== PP_5651, Uncharacterized protein in Pseudomonas putida ==

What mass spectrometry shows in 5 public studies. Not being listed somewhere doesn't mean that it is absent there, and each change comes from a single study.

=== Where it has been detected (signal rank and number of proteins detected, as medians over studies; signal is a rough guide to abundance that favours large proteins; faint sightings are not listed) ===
- cultured cells [#1200 of 2600 (4 studies, 920 to 1400)]

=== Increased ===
- CRISPRi PP_0368+PP_0751+PP_0812 vs control strain — Pseudomonas putida KT2440 CRISPRi strains engineered for isoprenol production — 2.8× (n=3)
- CRISPRi PP_0368+PP_0751+PP_4189 vs control strain — Pseudomonas putida KT2440 CRISPRi strains engineered for isoprenol production — 2.9× (n=3)
- CRISPRi PP_0368+PP_0812+PP_0813+PP_0815 vs control strain — Pseudomonas putida KT2440 CRISPRi strains engineered for isoprenol production — 3.3× (n=3)
- CRISPRi PP_0368+PP_0812+PP_0814 vs control strain — Pseudomonas putida KT2440 CRISPRi strains engineered for isoprenol production — 2.8× (n=3); this study has 6 more such comparisons